## ISA2 Iron-sulfur assembly protein 2, Saccharomyces cerevisiae

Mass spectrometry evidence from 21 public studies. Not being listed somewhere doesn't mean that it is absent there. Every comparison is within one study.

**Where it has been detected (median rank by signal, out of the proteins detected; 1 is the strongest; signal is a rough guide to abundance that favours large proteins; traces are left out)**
  cultured cells [#1900 of 3600 (15 studies, middle half 1500 to 2500)]
  colonies [#1700 of 2500 (1 study)]

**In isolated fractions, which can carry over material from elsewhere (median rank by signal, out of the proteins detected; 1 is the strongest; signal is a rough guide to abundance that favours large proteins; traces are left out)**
  cultured cells, vacuolar membrane [#510 of 2600 (1 study)]
  cultured cells, mitochondria [#650 of 2700 (2 studies, 610 to 680)]

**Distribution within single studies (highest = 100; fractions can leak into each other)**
  fractions of cultured cells: 30 kDa filter retentate 100, 50 kDa filter retentate 44, 100 kDa filter retentate 23

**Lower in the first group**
  Saccharomyces cerevisiae cells | 2 h recovery vs YPE growth, wild type | 1.6x (n=3)

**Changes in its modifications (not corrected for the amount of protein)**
  S16 phosphorylation (Q12425): Saccharomyces cerevisiae wild-type cells grown in synthetic dextrose complete medium | nitrogen starvation vs exponential growth, wild type | 1.7x lower (n=6)